CORO1A, Coronin-1A, Macaca fascicularis

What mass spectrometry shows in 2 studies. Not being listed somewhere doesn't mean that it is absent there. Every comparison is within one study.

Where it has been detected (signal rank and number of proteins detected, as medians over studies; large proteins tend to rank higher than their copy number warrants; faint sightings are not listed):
  cerebral cortex — no. 380 of 5300 (1 study)
  spinal cord — no. 790 of 5200 (1 study)

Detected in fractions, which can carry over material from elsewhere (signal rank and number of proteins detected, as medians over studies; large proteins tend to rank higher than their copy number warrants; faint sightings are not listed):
  cerebral cortex, synaptosomes — no. 160 of 7900 (1 study)